# Mus musculus Cog7 (Conserved oligomeric Golgi complex subunit 7) [Q3UM29]

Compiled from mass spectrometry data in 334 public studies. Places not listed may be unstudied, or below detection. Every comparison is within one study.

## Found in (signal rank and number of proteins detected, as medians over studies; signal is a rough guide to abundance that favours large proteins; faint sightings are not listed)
Th17 cells | rank 1100 of 6000 (1 study)
pericytes | rank 1300 of 5000 (1 study)
proximal colon | rank 1400 of 5900 (1 study)
distal colon | rank 1500 of 6000 (1 study)
Hoxb8 progenitor cells | rank 1400 of 4800 (1 study)
Hoxb8-derived neutrophils | rank 1300 of 3900 (1 study)
round spermatids | rank 1600 of 6100 (2 studies, 1000 to 2200)
embryo head | rank 1800 of 7400 (1 study)
pancreatic islets | rank 1800 of 7200 (4 studies, 1600 to 1900)
B16-F10 cells | rank 1900 of 7400 (1 study)
tenocytes | rank 1700 of 6200 (1 study)
lacrimal gland | rank 850 of 1500 (1 study)
B16 cells | rank 1700 of 5600 (1 study)
N9 microglia | rank 1900 of 6300 (1 study)
T-cell blasts | rank 1500 of 4100 (1 study)
NSC-34 cells | rank 1900 of 6300 (1 study)
ileum | rank 1900 of 6100 (1 study)
cortical astrocytes | rank 2000 of 6500 (1 study)
glomeruli | rank 2500 of 9700 (1 study)
colon epithelial cells | rank 2100 of 6800 (3 studies, 1500 to 2300)
sublingual gland | rank 1600 of 3900 (1 study)
cortical neurons (Mus musculus with West Nile virus) | rank 1800 of 4800 (1 study)
ML-1 cells | rank 2200 of 7000 (1 study)
lymph node T cells | rank 2200 of 7000 (1 study)
MIN6 cells | rank 2400 of 8300 (1 study)
spermatocytes | rank 2200 of 7000 (1 study)
dorsal root ganglion | rank 2400 of 7900 (3 studies, 2400 to 2600)
submandibular gland | rank 1800 of 3900 (1 study)
LLC cells | rank 2100 of 5500 (1 study)
late 2-cell embryo | rank 2100 of 5200 (2 studies, 1700 to 2400)
blood progenitor cells | rank 2600 of 8300 (1 study)
testis | rank 2200 of 5900 (7 studies, 940 to 3000)
colon | rank 2300 of 6100 (6 studies, 2100 to 3300)
kidney glomerulus | rank 2700 of 8800 (1 study)
late 1-cell embryo | rank 2200 of 5200 (2 studies, 1800 to 2500)
pancreas | rank 2600 of 7400 (2 studies, 2400 to 2900)
Paneth cells (Mus musculus with Salmonella enterica) | rank 2100 of 4600 (1 study)
Paneth cells | rank 2100 of 4600 (1 study)
gastric epithelial cells | rank 2000 of 4400 (1 study)
MII oocytes | rank 2200 of 5200 (2 studies, 2200 to 2300)
cortex | rank 2600 of 6700 (1 study)
oocytes | rank 2200 of 4700 (2 studies, 1800 to 2500)
full-grown oocytes | rank 1900 of 3800 (2 studies, 1900 to 2000)
dentate gyrus granule cell layer | rank 1900 of 3700 (1 study)
Hepa 1-6 cells | rank 2800 of 7800 (1 study)
podocytes | rank 2700 of 7400 (1 study)
paw skin | rank 2700 of 6900 (2 studies, 2300 to 3000)
natural killer cells | rank 2200 of 4600 (1 study)
preosteoclasts | rank 2400 of 5600 (1 study)
spinal cord neural stem cells | rank 2400 of 5400 (1 study)
primary neurons | rank 3100 of 9200 (1 study)
AML cells | rank 2500 of 5600 (1 study)
γδT17 cells | rank 2600 of 6100 (1 study)
large intestine | rank 2800 of 7300 (1 study)
C2C12 cells | rank 2600 of 6100 (2 studies, 2300 to 2800)
spleen | rank 3000 of 8100 (7 studies, 2400 to 4600)
heart left ventricle | rank 2400 of 5100 (1 study)
fibroblasts | rank 3000 of 7900 (1 study)
gastruloids | rank 2400 of 5000 (1 study)
alveolar macrophages | rank 2100 of 4000 (1 study)
embryo | rank 2500 of 5400 (2 studies, 2100 to 2900)
RAW264.7 cells | rank 2500 of 5300 (3 studies, 2500 to 3200)
bone marrow-derived macrophages | rank 2700 of 6300 (5 studies, 2000 to 3100)
nucleus pulposus | rank 2200 of 4300 (1 study)
activated B cells | rank 3000 of 7800 (2 studies, 2800 to 3300)
retina | rank 2800 of 6700 (4 studies, 2100 to 3800)
forepaw | rank 2000 of 3500 (1 study)
IMG microglial cells | rank 3100 of 7700 (2 studies)
B cells | rank 2900 of 6800 (2 studies, 1700 to 4000)
embryonic fibroblasts | rank 2900 of 6800 (11 studies, middle half 2600 to 3400)
anterior presomitic mesoderm | rank 3100 of 7500 (1 study)
posterior presomitic mesoderm | rank 3100 of 7400 (1 study)
hippocampus | rank 2900 of 6700 (11 studies, middle half 2800 to 3900)
somites | rank 3100 of 7500 (1 study)
stomach | rank 3200 of 7700 (3 studies, 2900 to 3700)
diaphragm | rank 2800 of 6100 (1 study)
lung fibroblasts | rank 3100 of 7100 (1 study)
calvarial osteoblasts | rank 2500 of 4800 (1 study)
gonadal white adipocytes | rank 3200 of 7600 (1 study)
ovary | rank 3100 of 6900 (2 studies, 2900 to 3300)
hippocampal neurons | rank 3200 of 7300 (2 studies, 2900 to 3400)
intestinal epithelial cells | rank 3200 of 7300 (1 study)
granulosa cells | rank 2100 of 3200 (1 study)
embryonic stem cells | rank 2700 of 5300 (17 studies, middle half 2200 to 3100)
spermatogonia | rank 2900 of 5900 (2 studies, 2700 to 3200)
bEnd.3 cells | rank 2800 of 5300 (2 studies, 2400 to 3100)
striatum | rank 3400 of 7800 (3 studies, 2900 to 4900)
CD4+ T cells | rank 3200 of 7100 (6 studies, 2500 to 3700)
small intestine | rank 3200 of 6900 (1 study)
mini-oocytes | rank 3000 of 6000 (1 study)
Hoxb8-derived macrophages | rank 2500 of 4300 (1 study)
thoracic aorta | rank 3400 of 7900 (1 study)
forebrain excitatory neurons | rank 2600 of 4700 (1 study)
liver endothelial cells | rank 2500 of 4100 (1 study)
forebrain | rank 3400 of 7600 (1 study)
mIMCD3 cells | rank 2900 of 5400 (1 study)
colon epithelium (Mus musculus with Citrobacter rodentium) | rank 3100 of 6300 (1 study)
cortical neurons | rank 3000 of 5900 (4 studies, 1800 to 3200)
reprogrammed hepatocytes | rank 2400 of 3800 (1 study)
hepatocytes | rank 3300 of 7100 (2 studies, 2800 to 3800)
macrophages | rank 2900 of 5500 (2 studies, 2700 to 3100)
skin fibroblasts | rank 2900 of 5400 (1 study)
alveolar type 2 cells | rank 2400 of 3700 (1 study)
adipose tissue | rank 3200 of 6500 (1 study)
iKras PDAC cells | rank 2900 of 5100 (1 study)
peritoneal macrophages | rank 3300 of 6800 (1 study)
spinal cord macrophages | rank 3700 of 8400 (1 study)
lung | rank 3300 of 6500 (12 studies, middle half 2900 to 3800)
cultured microglia | rank 3400 of 7000 (1 study)
immortalized macrophages | rank 2900 of 4900 (1 study)
activated CD4+ T cells | rank 2800 of 4800 (1 study)
brain | rank 3400 of 6900 (15 studies, middle half 3200 to 3700)
blastocyst | rank 2900 of 5100 (2 studies, 2800 to 3100)
liver | rank 3200 of 6000 (36 studies, middle half 2600 to 3500)
neural retina | rank 3300 of 6200 (2 studies, 2900 to 3700)
bone marrow | rank 3600 of 7600 (2 studies, 3300 to 4000)
cytotoxic T cells | rank 3400 of 6600 (5 studies, 2800 to 4500)
sciatic nerve | rank 3400 of 6700 (4 studies, 1800 to 3900)
head | rank 3200 of 5800 (1 study)
neocortex | rank 3000 of 5100 (1 study)
primary myoblasts | rank 3200 of 6000 (1 study)
hippocampal CA pyramidal cell layer | rank 2600 of 3800 (1 study)
liver sinusoidal endothelial cells | rank 3400 of 6500 (1 study)
immortalized bone marrow-derived macrophages | rank 3000 of 5100 (3 studies, 2600 to 3300)
intestine | rank 3700 of 7600 (3 studies, 2600 to 4200)
Th2 cells | rank 3600 of 7200 (2 studies, 3400 to 3700)
kidney | rank 3200 of 5900 (10 studies, middle half 3000 to 3600)
MutuDC cells | rank 3400 of 6400 (1 study)
epididymal white adipose tissue | rank 3300 of 6200 (3 studies, 2500 to 3500)
activated splenocytes | rank 3000 of 5000 (1 study)
Ba/F3 cells | rank 3100 of 5300 (2 studies, 2900 to 3300)
brain endothelial cells | rank 3400 of 6400 (2 studies, 3100 to 3800)
sperm | rank 2900 of 4600 (2 studies, 2600 to 3200)
CGR8 cells | rank 3300 of 6000 (1 study)
prefrontal cortex | rank 3400 of 6300 (2 studies, 2800 to 4100)
NIH-3T3 cells | rank 3600 of 6800 (2 studies, 3500 to 3600)
retinal progenitor cells | rank 3000 of 4700 (1 study)
thymus | rank 3900 of 7900 (2 studies, 3300 to 4500)
BV-2 cells | rank 3400 of 6200 (3 studies, 3000 to 3800)
intestinal organoids | rank 3200 of 5300 (2 studies, 2900 to 3500)
CD8+ T cells | rank 3600 of 6800 (9 studies, middle half 3000 to 4300)
C2C12 myotubes | rank 3200 of 5400 (2 studies, 2400 to 4100)
subcutaneous adipose tissue | rank 4100 of 8700 (1 study)
thalamus | rank 4200 of 8800 (1 study)
midbrain | rank 3200 of 5100 (1 study)
cardiac outflow tract | rank 3500 of 6200 (1 study)
naive CD4+ T cells | rank 3000 of 4500 (1 study)
BMA3.1A7 cells | rank 3300 of 5500 (1 study)
LM3 cells | rank 3400 of 5800 (1 study)
T cells | rank 3700 of 6800 (2 studies, 3700 to 3800)
lung neutrophils | rank 2900 of 4200 (1 study)
pancreatic cancer organoids | rank 3200 of 5100 (1 study)
right atrium | rank 3400 of 5500 (2 studies, 3300 to 3400)
cerebellum | rank 3600 of 6000 (5 studies, 1900 to 4800)
visceral adipose tissue | rank 4300 of 8700 (1 study)
Neuro-2a cells | rank 3900 of 7200 (2 studies, 3400 to 4500)
left atrium | rank 3400 of 5300 (2 studies, 3300 to 3500)
splenic red pulp macrophages | rank 3800 of 6400 (1 study)
pancreatic cancer cells | rank 4000 of 7100 (1 study)
heart | rank 3700 of 6200 (4 studies, 2600 to 3800)
spinal cord stem cell cultures | rank 4200 of 7700 (1 study)
lung tumor | rank 3500 of 5500 (1 study)
hepatoma cells | rank 4400 of 8600 (1 study)
muscle stem cells | rank 4000 of 6900 (1 study)
peritoneal exudate cells | rank 3300 of 4700 (1 study)
microglia | rank 4100 of 7200 (4 studies, 3200 to 5700)
gonadal adipose tissue | rank 3900 of 6400 (1 study)
skeletal muscle | rank 4200 of 7500 (2 studies, 4100 to 4300)
J774A.1 cells | rank 3700 of 5900 (1 study)
embryonic cerebral cortex | rank 3800 of 6200 (2 studies, 3400 to 4200)
glomerulus | rank 3900 of 6200 (2 studies, 2600 to 5100)
kidney tubules | rank 3700 of 5600 (1 study)
MH22a cells | rank 4000 of 6300 (1 study)
cerebral cortex | rank 4100 of 6800 (6 studies, 3400 to 4600)
small cell lung cancer cells | rank 3800 of 5700 (1 study)
hypothalamus | rank 4200 of 6700 (4 studies, 3700 to 4800)
brown adipose tissue | rank 4000 of 6100 (3 studies, 2800 to 4400)
pluripotent stem cells | rank 4300 of 7000 (1 study)
E0771 cells | rank 4000 of 6000 (1 study)
hematopoietic progenitor cells | rank 4400 of 6600 (1 study)
subcutaneous white adipose tissue | rank 4200 of 6100 (3 studies, 3700 to 4200)
forearm bone | rank 4400 of 6400 (1 study)
bone marrow inflammatory monocytes | rank 4500 of 6700 (1 study)
femur | rank 4300 of 6200 (1 study)
mast cells | rank 4500 of 6600 (1 study)

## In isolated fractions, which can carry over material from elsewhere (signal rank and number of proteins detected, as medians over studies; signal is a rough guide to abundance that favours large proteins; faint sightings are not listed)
liver, cytoplasm | rank 1200 of 6600 (1 study)
primary myoblasts, cytoplasm | rank 1000 of 3800 (1 study)
bone marrow, cytoplasm | rank 1900 of 8000 (1 study)

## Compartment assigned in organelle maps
cytoplasm (UniProt gives Golgi) | liver

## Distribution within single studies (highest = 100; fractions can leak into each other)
BV-2 cells 100, cultured microglia 52, microglia 33
stomach 100, large intestine 98, spleen 91, lung 83, down to small intestine 35
dorsal root ganglion 100, paw skin 98, sciatic nerve 45, dorsal spinal cord 37
fractions of neural stem cells: cytosol 100, whole 78, nucleus 26
fractions of 4T1 cells: large extracellular vesicles 100, 2800 g pellet 66, small extracellular vesicles 64, blebbisomes 30

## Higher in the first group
activated vs naive — primary B cells from mouse lymph nodes — 1.7-fold (n=3)
LPS and IL-4 (24 h) vs naive — CD19+ B cells sorted from lymph nodes of adult C57BL/6 mice — 1.6-fold (n=3)
anti-CD40 + IL-4 (40 h) vs naive — B cells purified from lymph nodes of adult C57BL/6 mice — 1.7-fold (n=3)
anti-IgM + anti-CD40 (40 h) vs naive — B cells purified from lymph nodes of adult C57BL/6 mice — 1.7-fold (n=3)
anti-IgM + anti-CD40 + IL-4 (40 h) vs naive — B cells purified from lymph nodes of adult C57BL/6 mice — 1.7-fold (n=3)
anti-IgM + IL-4 (40 h) vs naive — B cells purified from lymph nodes of adult C57BL/6 mice — 1.8-fold (n=3)
Rbm20 R636Q knock-in vs wild type — NP-40 soluble fraction of left ventricles of 14-17 week old mice — 1.4-fold (n=6)
ethanol vs untreated, in wild-type cells — mouse kidney medullary (KM) cells — quantified only in WT EtOH (n=3)
high-fat diet vs normal chow diet — liver of adult male C57BL/6J mice — 1.6-fold (n=2)
APP NL-G-F knock-in vs wild type, 12 months old — CD11b-positive microglia isolated from cerebrum of mice — 1.9-fold (n=3)
beta-cell Atg7 knockout vs littermate control — islets of Langerhans from young adult mice — 1.5-fold (n=3)

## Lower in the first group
blastocyst vs full-grown oocyte — blastocysts from C57BL/6J female x PWK/PhJ male mice, cultured in vitro from 8-cell embryos vs full-grown oocytes of C57BL/6J female mice — 1.9-fold (n=2)
wild-type C. rodentium-attached cells (6 dpi) vs uninfected — EpCAM+ colonic epithelial cells sorted from distal colon of C57BL/6 mice — 1.5-fold (n=3)
CRM12 C. rodentium-attached cells (6 dpi) vs uninfected — EpCAM+ colonic epithelial cells sorted from distal colon of C57BL/6 mice — 1.6-fold (n=3)
4F mini-oocytes (day 21) vs in vivo fully grown oocytes — oocyte-like cells (mini-oocytes) induced in culture from mouse embryonic stem cells vs fully grown oocytes collected from ovaries of mice — 2-fold (n=3)

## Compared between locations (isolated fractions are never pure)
dorsal spinal cord vs dorsal root ganglia — Mus musculus — 2.7-fold lower (n=6)
kidney vs liver, ZT4 — Mus musculus nuclear extract — 1.7-fold lower (n=3)
left atrium vs left ventricle — heart tissue of mice — 2.2-fold higher (n=3)
liver vs brain — Mus musculus — 1.5-fold higher (n=2)
nucleus vs whole cell input — mouse neural stem cells — 2.7-fold lower (n=4)
nucleus vs cytosol — mouse neural stem cells — 3.7-fold lower (n=4)
pDC vs cDC1 — Mus musculus — 2-fold higher (n=4)
outer nuclear layer vs photoreceptor segments, in control mice — Mus musculus — 4.6-fold lower (n=6)
TIS vs parental cell lysate — Mus musculus T-cell blasts — 2.3-fold lower (n=3)
exosomes vs parental cell lysate — Mus musculus T-cell blasts — 2.3-fold lower (n=3)

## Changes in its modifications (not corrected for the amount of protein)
S506 phosphorylation (Q3UM29): pilocarpine-induced status epilepticus vs mock treatment, both 4 h after, diazepam given to both — hippocampus of adult male C57BL/6N mice — 1.7-fold higher (n=4)
S506 phosphorylation (Q3UM29): pilocarpine-induced status epilepticus vs mock treatment, both 24 h after, diazepam given to both — hippocampus of adult male C57BL/6N mice — 1.6-fold higher (n=4)
S506 phosphorylation (Q3UM29): 32 °C vs 37 °C, both in 350 mOsm/l medium — quiescent primary lung fibroblasts from mice, grown to confluence in culture — 1.4-fold higher (n=2)